**Compounds identified in 2% reduced-fat cow's milk (Bos taurus)**

Commercial 2% reduced-fat cow's milk was analysed by liquid chromatography with tandem mass spectrometry. Compounds were identified by matching fragment spectra to reference libraries, as part of a large survey of foods.

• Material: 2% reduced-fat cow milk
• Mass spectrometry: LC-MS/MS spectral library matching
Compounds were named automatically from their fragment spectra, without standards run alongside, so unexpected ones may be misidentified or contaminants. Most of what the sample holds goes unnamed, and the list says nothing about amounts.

• Glycerophosphocholine
• Lumichrome
• N-Formylkynurenine
• N6-Threonylcarbamoyladenosine
• Riboflavin

Milk is a major dietary source of riboflavin, and lumichrome is a product of riboflavin breaking down in light. Glycerophosphocholine is one of the main water-soluble choline compounds in milk, and N-formylkynurenine is an oxidation product of tryptophan.